Title: TBC1 domain family member 2A (Tbc1d2) in Rattus norvegicus [B5DFA1]

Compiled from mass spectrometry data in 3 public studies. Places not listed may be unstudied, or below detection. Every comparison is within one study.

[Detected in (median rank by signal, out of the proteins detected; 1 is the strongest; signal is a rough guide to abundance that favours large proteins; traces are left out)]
* NR8383 cells; no. 2900 of 6000 (1 study)
* neurointermediate lobe of pituitary; no. 5200 of 7800 (1 study)

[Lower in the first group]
* bile acid diet (1% w/w, 10 days) vs control diet — colonic epithelial cells isolated from male Wistar Munich rats — 1.4x (n=5)